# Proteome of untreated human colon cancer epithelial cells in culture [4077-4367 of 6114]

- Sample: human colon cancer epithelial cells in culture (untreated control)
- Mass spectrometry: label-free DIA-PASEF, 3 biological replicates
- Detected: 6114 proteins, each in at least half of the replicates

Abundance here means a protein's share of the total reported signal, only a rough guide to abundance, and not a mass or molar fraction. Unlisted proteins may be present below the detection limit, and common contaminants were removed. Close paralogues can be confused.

NFKBIB (NF-kappa-B inhibitor beta) [Q15653]: 26 ppm; POM121C (Nuclear envelope pore membrane protein POM 121C) [A8CG34]: 26 ppm; ALDH6A1 (Methylmalonate-semialdehyde/malonate-semialdehyde dehydrogenase [acylating], mitochondrial) [Q02252]: 26 ppm; RBMX2 (RNA-binding motif protein, X-linked 2) [Q9Y388]: 26 ppm; SMC6 (Structural maintenance of chromosomes protein 6) [Q96SB8]: 26 ppm; NUP42 (Nucleoporin NUP42) [O15504]: 26 ppm; SUN2 (SUN domain-containing protein 2) [Q9UH99]: 26 ppm; PARP2 (Poly [ADP-ribose] polymerase 2) [Q9UGN5]: 26 ppm; SIGMAR1 (Sigma non-opioid intracellular receptor 1) [Q99720]: 26 ppm; MAP2K7 (Dual specificity mitogen-activated protein kinase kinase 7) [O14733]: 26 ppm; CDA (Cytidine deaminase) [P32320]: 26 ppm; CHURC1 (Protein Churchill) [Q8WUH1]: 25 ppm; TRIM32 (E3 ubiquitin-protein ligase TRIM32) [Q13049]: 25 ppm; BLOC1S6 (Biogenesis of lysosome-related organelles complex 1 subunit 6) [Q9UL45]: 25 ppm; TASOR2 (Protein TASOR 2) [Q5VWN6]: 25 ppm; ASCC1 (Activating signal cointegrator 1 complex subunit 1) [Q8N9N2]: 25 ppm; DNAJC1 (DnaJ homolog subfamily C member 1) [Q96KC8]: 25 ppm; PBXIP1 (Pre-B-cell leukemia transcription factor-interacting protein 1) [Q96AQ6]: 25 ppm.
PTGR2 (Prostaglandin reductase 2) [Q8N8N7]: 25 ppm; COQ3 (Ubiquinone biosynthesis O-methyltransferase, mitochondrial) [Q9NZJ6]: 25 ppm; GPT2 (Alanine aminotransferase 2) [Q8TD30]: 25 ppm; IFI35 (Interferon-induced 35 kDa protein) [P80217]: 25 ppm; PANK4 (4'-phosphopantetheine phosphatase) [Q9NVE7]: 25 ppm; TUBGCP3 (Gamma-tubulin complex component 3) [Q96CW5]: 25 ppm; SUOX (Sulfite oxidase, mitochondrial) [P51687]: 25 ppm; MPHOSPH8 (M-phase phosphoprotein 8) [Q99549]: 25 ppm; MOCOS (Molybdenum cofactor sulfurase) [Q96EN8]: 25 ppm; RSRC2 (Arginine/serine-rich coiled-coil protein 2) [Q7L4I2]: 25 ppm; RHOT2 (Mitochondrial Rho GTPase 2) [Q8IXI1]: 25 ppm; EIF2B3 (Translation initiation factor eIF2B subunit gamma) [Q9NR50]: 25 ppm; CDC42BPB (Serine/threonine-protein kinase MRCK beta) [Q9Y5S2]: 25 ppm; CCZ1B (Vacuolar fusion protein CCZ1 homolog B) [P86790]: 25 ppm; NSL1 (Kinetochore-associated protein NSL1 homolog) [Q96IY1]: 25 ppm; TIFA (TRAF-interacting protein with FHA domain-containing protein A) [Q96CG3]: 25 ppm; NIPSNAP3A (Protein NipSnap homolog 3A) [Q9UFN0]: 25 ppm; UNK (RING finger protein unkempt homolog) [Q9C0B0]: 25 ppm.
GTF2H3 (General transcription factor IIH subunit 3) [Q13889]: 25 ppm; TESC (Calcineurin B homologous protein 3) [Q96BS2]: 25 ppm; RARS2 (Probable arginine--tRNA ligase, mitochondrial) [Q5T160]: 25 ppm; USP1 (Ubiquitin carboxyl-terminal hydrolase 1) [O94782]: 25 ppm; CDKN2AIPNL (CDKN2AIP N-terminal-like protein) [Q96HQ2]: 25 ppm; ATPAF1 (ATP synthase mitochondrial F1 complex assembly factor 1) [Q5TC12]: 25 ppm; PCF11 (Pre-mRNA cleavage complex 2 protein Pcf11) [O94913]: 25 ppm; MAPK8 (Mitogen-activated protein kinase 8) [P45983]: 25 ppm; CAVIN3 (Caveolae-associated protein 3) [Q969G5]: 25 ppm; ELF1 (ETS-related transcription factor Elf-1) [P32519]: 25 ppm; TMEM263 (Transmembrane protein 263) [Q8WUH6]: 25 ppm; GPATCH8 (G patch domain-containing protein 8) [Q9UKJ3]: 25 ppm; TGM2 (Protein-glutamine gamma-glutamyltransferase 2) [P21980]: 25 ppm; TMED3 (Transmembrane emp24 domain-containing protein 3) [Q9Y3Q3]: 25 ppm; MCRS1 (Microspherule protein 1) [Q96EZ8]: 25 ppm; RIGI (Antiviral innate immune response receptor RIG-I) [O95786]: 25 ppm; GTPBP3 (5-taurinomethyluridine-[tRNA] synthase subunit GTPB3, mitochondrial) [Q969Y2]: 25 ppm; GCFC2 (Intron Large complex component GCFC2) [P16383]: 25 ppm.
OVCA2 (Esterase OVCA2) [Q8WZ82]: 25 ppm; ERRFI1 (ERBB receptor feedback inhibitor 1) [Q9UJM3]: 25 ppm; ANKRD27 (Ankyrin repeat domain-containing protein 27) [Q96NW4]: 25 ppm; MIS18A (Protein Mis18-alpha) [Q9NYP9]: 25 ppm; PPP1R14B (Protein phosphatase 1 regulatory subunit 14B) [Q96C90]: 25 ppm; KEAP1 (Kelch-like ECH-associated protein 1) [Q14145]: 25 ppm; ZNF598 (E3 ubiquitin-protein ligase ZNF598) [Q86UK7]: 25 ppm; TBC1D17 (TBC1 domain family member 17) [Q9HA65]: 25 ppm; STK38 (Serine/threonine-protein kinase 38) [Q15208]: 25 ppm; WDR89 (WD repeat-containing protein 89) [Q96FK6]: 25 ppm; BOLA1 (BolA-like protein 1) [Q9Y3E2]: 25 ppm; THG1L (Probable tRNA(His) guanylyltransferase) [Q9NWX6]: 25 ppm; IRAK1 (Interleukin-1 receptor-associated kinase 1) [P51617]: 25 ppm; HOOK2 (Protein Hook homolog 2) [Q96ED9]: 25 ppm; BANP (Protein BANP) [Q8N9N5]: 25 ppm; MAP1B (Microtubule-associated protein 1B) [P46821]: 25 ppm; ZNF766 (Zinc finger protein 766) [Q5HY98]: 25 ppm; FRMD8 (FERM domain-containing protein 8) [Q9BZ67]: 25 ppm.
SUPT4H1 (Transcription elongation factor SPT4) [P63272]: 25 ppm; ALDH5A1 (Succinate-semialdehyde dehydrogenase, mitochondrial) [P51649]: 25 ppm; NBN (Nibrin) [O60934]: 25 ppm; GPX8 (Probable glutathione peroxidase 8) [Q8TED1]: 25 ppm; APOBEC3F (DNA dC->dU-editing enzyme APOBEC-3F) [Q8IUX4]: 25 ppm; ATAD3B (ATPase family AAA domain-containing protein 3B) [Q5T9A4]: 25 ppm; SMARCAD1 (SWI/SNF-related matrix-associated actin-dependent regulator of chromatin subfamily A containing DEAD/H box 1) [Q9H4L7]: 25 ppm; USP47 (Ubiquitin carboxyl-terminal hydrolase 47) [Q96K76]: 25 ppm; MAPKAPK2 (MAP kinase-activated protein kinase 2) [P49137]: 25 ppm; OTUD7B (OTU domain-containing protein 7B) [Q6GQQ9]: 25 ppm; MYO9B (Unconventional myosin-IXb) [Q13459]: 25 ppm; COG5 (Conserved oligomeric Golgi complex subunit 5) [Q9UP83]: 25 ppm; GLUL (Glutamine synthetase) [P15104]: 25 ppm; EOGT (EGF domain-specific O-linked N-acetylglucosamine transferase) [Q5NDL2]: 25 ppm; RECQL5 (ATP-dependent DNA helicase Q5) [O94762]: 25 ppm; SKA1 (SKA complex subunit 1) [Q96BD8]: 25 ppm; WDR6 (tRNA (34-2'-O)-methyltransferase regulator WDR6) [Q9NNW5]: 25 ppm; BAZ1A (Bromodomain adjacent to zinc finger domain protein 1A) [Q9NRL2]: 25 ppm.
QKI (KH domain-containing RNA-binding protein QKI) [Q96PU8]: 25 ppm; TAF2 (Transcription initiation factor TFIID subunit 2) [Q6P1X5]: 24 ppm; PCLAF (PCNA-associated factor) [Q15004]: 24 ppm; PYGO2 (Pygopus homolog 2) [Q9BRQ0]: 24 ppm; TTK (Dual specificity protein kinase TTK) [P33981]: 24 ppm; ANAPC2 (Anaphase-promoting complex subunit 2) [Q9UJX6]: 24 ppm; HS1BP3 (HCLS1-binding protein 3) [Q53T59]: 24 ppm; GAS2L3 (GAS2-like protein 3) [Q86XJ1]: 24 ppm; BNIP2 (BCL2/adenovirus E1B 19 kDa protein-interacting protein 2) [Q12982]: 24 ppm; NCKIPSD (NCK-interacting protein with SH3 domain) [Q9NZQ3]: 24 ppm; NSMCE1 (Non-structural maintenance of chromosomes element 1 homolog) [Q8WV22]: 24 ppm; MICALL2 (MICAL-like protein 2) [Q8IY33]: 24 ppm; EXOC6 (Exocyst complex component 6) [Q8TAG9]: 24 ppm; CCNH (Cyclin-H) [P51946]: 24 ppm; ROCK1 (Rho-associated protein kinase 1) [Q13464]: 24 ppm; DFFB (DNA fragmentation factor subunit beta) [O76075]: 24 ppm; MLXIPL (Carbohydrate-responsive element-binding protein) [Q9NP71]: 24 ppm; CCDC22 (Coiled-coil domain-containing protein 22) [O60826]: 24 ppm.
RAD51C (DNA repair protein RAD51 homolog 3) [O43502]: 24 ppm; CRYL1 (Lambda-crystallin homolog) [Q9Y2S2]: 24 ppm; CTC1 (CST complex subunit CTC1) [Q2NKJ3]: 24 ppm; STIM1 (Stromal interaction molecule 1) [Q13586]: 24 ppm; ZNFX1 (NFX1-type zinc finger-containing protein 1) [Q9P2E3]: 24 ppm; PIP5K1A (Phosphatidylinositol 4-phosphate 5-kinase type-1 alpha) [Q99755]: 24 ppm; ADA (Adenosine deaminase) [P00813]: 24 ppm; BIRC6 (Dual E2 ubiquitin-conjugating enzyme/E3 ubiquitin-protein ligase BIRC6) [Q9NR09]: 24 ppm; POP4 (Ribonuclease P protein subunit p29) [O95707]: 24 ppm; ECSIT (Evolutionarily conserved signaling intermediate in Toll pathway, mitochondrial) [Q9BQ95]: 24 ppm; NAF1 (H/ACA ribonucleoprotein complex non-core subunit NAF1) [Q96HR8]: 24 ppm; RECQL4 (ATP-dependent DNA helicase Q4) [O94761]: 24 ppm; TSC22D2 (TSC22 domain family protein 2) [O75157]: 24 ppm; RALB (Ras-related protein Ral-B) [P11234]: 24 ppm; PRXL2B (Prostamide/prostaglandin F synthase) [Q8TBF2]: 24 ppm; COMMD4 (COMM domain-containing protein 4) [Q9H0A8]: 24 ppm; KAT8 (Histone acetyltransferase KAT8) [Q9H7Z6]: 24 ppm; ANKRD40 (Ankyrin repeat domain-containing protein 40) [Q6AI12]: 24 ppm.
MTMR1 (Phosphatidylinositol-3-phosphate phosphatase MTMR1) [Q13613]: 24 ppm; CREBBP (CREB-binding protein) [Q92793]: 24 ppm; TPRN (Taperin) [Q4KMQ1]: 24 ppm; PLEKHJ1 (Pleckstrin homology domain-containing family J member 1) [Q9NW61]: 24 ppm; ERMP1 (Endoplasmic reticulum metallopeptidase 1) [Q7Z2K6]: 24 ppm; PEX11B (Peroxisomal membrane protein 11B) [O96011]: 24 ppm; COMMD1 (COMM domain-containing protein 1) [Q8N668]: 24 ppm; SRGAP2 (SLIT-ROBO Rho GTPase-activating protein 2) [O75044]: 24 ppm; PIK3C3 (Phosphatidylinositol 3-kinase catalytic subunit type 3) [Q8NEB9]: 24 ppm; NUF2 (Kinetochore protein Nuf2) [Q9BZD4]: 24 ppm; NOL9 (Polynucleotide 5'-hydroxyl-kinase NOL9) [Q5SY16]: 24 ppm; LSM3 (U6 snRNA-associated Sm-like protein LSm3) [P62310]: 24 ppm; SLC38A10 (Solute carrier family 38 member 10) [Q9HBR0]: 24 ppm; RMDN3 (Regulator of microtubule dynamics protein 3) [Q96TC7]: 24 ppm; WASF1 (Actin-binding protein WASF1) [Q92558]: 24 ppm; PRRC2B (Protein PRRC2B) [Q5JSZ5]: 24 ppm; PCCA (Propionyl-CoA carboxylase alpha chain, mitochondrial) [P05165]: 24 ppm; PEX3 (Peroxisomal biogenesis factor 3) [P56589]: 24 ppm.
MECP2 (Methyl-CpG-binding protein 2) [P51608]: 24 ppm; RBMS2 (RNA-binding motif, single-stranded-interacting protein 2) [Q15434]: 24 ppm; CKAP2 (Cytoskeleton-associated protein 2) [Q8WWK9]: 24 ppm; INTS7 (Integrator complex subunit 7) [Q9NVH2]: 24 ppm; CUL5 (Cullin-5) [Q93034]: 24 ppm; GNE (Bifunctional UDP-N-acetylglucosamine 2-epimerase/N-acetylmannosamine kinase) [Q9Y223]: 24 ppm; KTI12 (Protein KTI12 homolog) [Q96EK9]: 24 ppm; CENPN (Centromere protein N) [Q96H22]: 24 ppm; CDC25C (M-phase inducer phosphatase 3) [P30307]: 24 ppm; TAMM41 (Phosphatidate cytidylyltransferase, mitochondrial) [Q96BW9]: 24 ppm; MAN2B2 (Epididymis-specific alpha-mannosidase) [Q9Y2E5]: 24 ppm; CDYL (Chromodomain Y-like protein) [Q9Y232]: 24 ppm; MRPL34 (Large ribosomal subunit protein bL34m) [Q9BQ48]: 24 ppm; PRKCZ (Protein kinase C zeta type) [Q05513]: 24 ppm; APTX (Aprataxin) [Q7Z2E3]: 24 ppm; QSER1 (Glutamine and serine-rich protein 1) [Q2KHR3]: 24 ppm; TMF1 (TATA element modulatory factor) [P82094]: 24 ppm; ISCA1 (Iron-sulfur cluster assembly 1 homolog, mitochondrial) [Q9BUE6]: 24 ppm.
PLAU (Urokinase-type plasminogen activator) [P00749]: 23 ppm; MED27 (Mediator of RNA polymerase II transcription subunit 27) [Q6P2C8]: 23 ppm; RIMOC1 (RAB7A-interacting MON1-CCZ1 complex subunit 1) [A6NDU8]: 23 ppm; COMMD2 (COMM domain-containing protein 2) [Q86X83]: 23 ppm; PRPF18 (Pre-mRNA-splicing factor 18) [Q99633]: 23 ppm; CEP41 (Centrosomal protein of 41 kDa) [Q9BYV8]: 23 ppm; SMTN (Smoothelin) [P53814]: 23 ppm; LDLRAP1 (Low density lipoprotein receptor adapter protein 1) [Q5SW96]: 23 ppm; NDUFC2 (NADH dehydrogenase [ubiquinone] 1 subunit C2) [O95298]: 23 ppm; CENPM (Centromere protein M) [Q9NSP4]: 23 ppm; ISOC2 (Isochorismatase domain-containing protein 2) [Q96AB3]: 23 ppm; KAT2A (Histone acetyltransferase KAT2A) [Q92830]: 23 ppm; TAOK1 (Serine/threonine-protein kinase TAO1) [Q7L7X3]: 23 ppm; SKP2 (S-phase kinase-associated protein 2) [Q13309]: 23 ppm; RAB6D (Ras-related protein Rab-6D) [Q53S08]: 23 ppm; THNSL1 (Threonine synthase-like 1) [Q8IYQ7]: 23 ppm; WASHC5 (WASH complex subunit 5) [Q12768]: 23 ppm; PPP1R12C (Protein phosphatase 1 regulatory subunit 12C) [Q9BZL4]: 23 ppm.
LDLR (Low-density lipoprotein receptor) [P01130]: 23 ppm; CAPN7 (Calpain-7) [Q9Y6W3]: 23 ppm; CTH (Cystathionine gamma-lyase) [P32929]: 23 ppm; NARF (Nuclear prelamin A recognition factor) [Q9UHQ1]: 23 ppm; DDX31 (ATP-dependent DNA helicase DDX31) [Q9H8H2]: 23 ppm; SPINDOC (Spindlin interactor and repressor of chromatin-binding protein) [Q9BUA3]: 23 ppm; NDUFAF1 (Complex I intermediate-associated protein 30, mitochondrial) [Q9Y375]: 23 ppm; ETNK1 (Ethanolamine kinase 1) [Q9HBU6]: 23 ppm; CEP135 (Centrosomal protein of 135 kDa) [Q66GS9]: 23 ppm; SHB (SH2 domain-containing adapter protein B) [Q15464]: 23 ppm; TADA3 (Transcriptional adapter 3) [O75528]: 23 ppm; BSDC1 (BSD domain-containing protein 1) [Q9NW68]: 23 ppm; CCDC88C (Protein Daple) [Q9P219]: 23 ppm; STXBP4 (Syntaxin-binding protein 4) [Q6ZWJ1]: 23 ppm; TRIM21 (E3 ubiquitin-protein ligase TRIM21) [P19474]: 23 ppm; BORCS6 (BLOC-1-related complex subunit 6) [Q96GS4]: 23 ppm; TWNK (Twinkle mtDNA helicase) [Q96RR1]: 23 ppm; PI4K2A (Phosphatidylinositol 4-kinase type 2-alpha) [Q9BTU6]: 23 ppm.
VIPAS39 (Spermatogenesis-defective protein 39 homolog) [Q9H9C1]: 23 ppm; CHM (Rab proteins geranylgeranyltransferase component A 1) [P24386]: 23 ppm; SMARCD1 (SWI/SNF-related matrix-associated actin-dependent regulator of chromatin subfamily D member 1) [Q96GM5]: 23 ppm; ARHGEF11 (Rho guanine nucleotide exchange factor 11) [O15085]: 23 ppm; INTS6 (Integrator complex subunit 6) [Q9UL03]: 23 ppm; DDX11 (ATP-dependent DNA helicase DDX11) [Q96FC9]: 23 ppm; MICA (MHC class I polypeptide-related sequence A) [Q29983]: 23 ppm; ALKBH2 (DNA oxidative demethylase ALKBH2) [Q6NS38]: 23 ppm; HSCB (Iron-sulfur cluster co-chaperone protein HscB) [Q8IWL3]: 23 ppm; SCO2 (Protein SCO2 homolog, mitochondrial) [O43819]: 23 ppm; THEM4 (Acyl-coenzyme A thioesterase THEM4) [Q5T1C6]: 23 ppm; C19orf47 (Uncharacterized protein C19orf47) [Q8N9M1]: 23 ppm; MINK1 (Misshapen-like kinase 1) [Q8N4C8]: 23 ppm; REXO4 (RNA exonuclease 4) [Q9GZR2]: 23 ppm; ARAP1 (Arf-GAP with Rho-GAP domain, ANK repeat and PH domain-containing protein 1) [Q96P48]: 23 ppm; PHC1 (Polyhomeotic-like protein 1) [P78364]: 23 ppm; PSAP (Prosaposin) [P07602]: 23 ppm; MGMT (Methylated-DNA--protein-cysteine methyltransferase) [P16455]: 23 ppm.
TBCEL (Tubulin-specific chaperone cofactor E-like protein) [Q5QJ74]: 23 ppm; SDF2 (Stromal cell-derived factor 2) [Q99470]: 23 ppm; XIAP (E3 ubiquitin-protein ligase XIAP) [P98170]: 23 ppm; DDX59 (Probable ATP-dependent RNA helicase DDX59) [Q5T1V6]: 22 ppm; USP36 (Ubiquitin carboxyl-terminal hydrolase 36) [Q9P275]: 22 ppm; DIP2A (Disco-interacting protein 2 homolog A) [Q14689]: 22 ppm; FOXK2 (Forkhead box protein K2) [Q01167]: 22 ppm; MICU2 (Calcium uptake protein 2, mitochondrial) [Q8IYU8]: 22 ppm; BAG1 (BAG family molecular chaperone regulator 1) [Q99933]: 22 ppm; OPLAH (5-oxoprolinase) [O14841]: 22 ppm; COL12A1 (Collagen alpha-1(XII) chain) [Q99715]: 22 ppm; POLD2 (DNA polymerase delta subunit 2) [P49005]: 22 ppm; NPC1 (NPC intracellular cholesterol transporter 1) [O15118]: 22 ppm; CGN (Cingulin) [Q9P2M7]: 22 ppm; PREPL (Prolyl endopeptidase-like) [Q4J6C6]: 22 ppm; CNOT6 (CCR4-NOT transcription complex subunit 6) [Q9ULM6]: 22 ppm; AARS2 (Alanine--tRNA ligase, mitochondrial) [Q5JTZ9]: 22 ppm; RACGAP1 (Rac GTPase-activating protein 1) [Q9H0H5]: 22 ppm.
TSPYL2 (Testis-specific Y-encoded-like protein 2) [Q9H2G4]: 22 ppm; SHKBP1 (SH3KBP1-binding protein 1) [Q8TBC3]: 22 ppm; RBM27 (RNA-binding protein 27) [Q9P2N5]: 22 ppm; DLGAP4 (Disks large-associated protein 4) [Q9Y2H0]: 22 ppm; ZNHIT6 (Box C/D snoRNA protein 1) [Q9NWK9]: 22 ppm; ACOT11 (Acyl-coenzyme A thioesterase 11) [Q8WXI4]: 22 ppm; TNFAIP2 (Tumor necrosis factor alpha-induced protein 2) [Q03169]: 22 ppm; PIAS4 (E3 SUMO-protein ligase PIAS4) [Q8N2W9]: 22 ppm; NPRL3 (GATOR1 complex protein NPRL3) [Q12980]: 22 ppm; TCEAL4 (Transcription elongation factor A protein-like 4) [Q96EI5]: 22 ppm; RBSN (Rabenosyn-5) [Q9H1K0]: 22 ppm; URGCP (Up-regulator of cell proliferation) [Q8TCY9]: 22 ppm; SNX30 (Sorting nexin-30) [Q5VWJ9]: 22 ppm; OSBPL8 (Oxysterol-binding protein-related protein 8) [Q9BZF1]: 22 ppm; AKAP1 (A-kinase anchor protein 1, mitochondrial) [Q92667]: 22 ppm; SUFU (Suppressor of fused homolog) [Q9UMX1]: 22 ppm; DPP7 (Dipeptidyl peptidase 2) [Q9UHL4]: 22 ppm; INTS2 (Integrator complex subunit 2) [Q9H0H0]: 22 ppm.
EXOC3 (Exocyst complex component 3) [O60645]: 22 ppm; CD276 (CD276 antigen) [Q5ZPR3]: 22 ppm; SLC25A13 (Electrogenic aspartate/glutamate antiporter SLC25A13, mitochondrial) [Q9UJS0]: 22 ppm; PHKG2 (Phosphorylase b kinase gamma catalytic chain, liver/testis isoform) [P15735]: 22 ppm; TCF20 (Transcription factor 20) [Q9UGU0]: 22 ppm; EZH2 (Histone-lysine N-methyltransferase EZH2) [Q15910]: 22 ppm; CUX1 (Homeobox protein cut-like 1) [P39880]: 22 ppm; SNX8 (Sorting nexin-8) [Q9Y5X2]: 22 ppm; EPB41L1 (Band 4.1-like protein 1) [Q9H4G0]: 22 ppm; TAF8 (Transcription initiation factor TFIID subunit 8) [Q7Z7C8]: 22 ppm; TLK2 (Serine/threonine-protein kinase tousled-like 2) [Q86UE8]: 22 ppm; PTPN3 (Tyrosine-protein phosphatase non-receptor type 3) [P26045]: 22 ppm; SRGAP1 (SLIT-ROBO Rho GTPase-activating protein 1) [Q7Z6B7]: 22 ppm; ARHGEF12 (Rho guanine nucleotide exchange factor 12) [Q9NZN5]: 22 ppm; MLPH (Melanophilin) [Q9BV36]: 22 ppm; NES (Nestin) [P48681]: 22 ppm; EMC1 (ER membrane protein complex subunit 1) [Q8N766]: 22 ppm; POLR3E (DNA-directed RNA polymerase III subunit RPC5) [Q9NVU0]: 22 ppm.
CALCOCO1 (Calcium-binding and coiled-coil domain-containing protein 1) [Q9P1Z2]: 22 ppm; HPS6 (BLOC-2 complex member HPS6) [Q86YV9]: 22 ppm; NVL (Nuclear valosin-containing protein-like) [O15381]: 22 ppm; EXOC4 (Exocyst complex component 4) [Q96A65]: 22 ppm; MAGI1 (Membrane-associated guanylate kinase, WW and PDZ domain-containing protein 1) [Q96QZ7]: 22 ppm; FEM1B (Protein fem-1 homolog B) [Q9UK73]: 22 ppm; DPH6 (Diphthine--ammonia ligase) [Q7L8W6]: 22 ppm; GATAD1 (GATA zinc finger domain-containing protein 1) [Q8WUU5]: 22 ppm; GGA3 (ADP-ribosylation factor-binding protein GGA3) [Q9NZ52]: 22 ppm; EXPH5 (Exophilin-5) [Q8NEV8]: 22 ppm; RMC1 (Regulator of MON1-CCZ1 complex) [Q96DM3]: 22 ppm; CLASRP (CLK4-associating serine/arginine rich protein) [Q8N2M8]: 22 ppm; E2F4 (Transcription factor E2F4) [Q16254]: 22 ppm; PIP4K2B (Phosphatidylinositol 5-phosphate 4-kinase type-2 beta) [P78356]: 22 ppm; BMI1 (Polycomb complex protein BMI-1) [P35226]: 22 ppm; NSUN4 (5-cytosine rRNA methyltransferase NSUN4) [Q96CB9]: 22 ppm; BMP2K (BMP-2-inducible protein kinase) [Q9NSY1]: 22 ppm; TPBG (Trophoblast glycoprotein) [Q13641]: 22 ppm.
SCO1 (Protein SCO1 homolog, mitochondrial) [O75880]: 22 ppm; PRKAR2B (cAMP-dependent protein kinase type II-beta regulatory subunit) [P31323]: 22 ppm; APP (Amyloid-beta precursor protein) [P05067]: 22 ppm.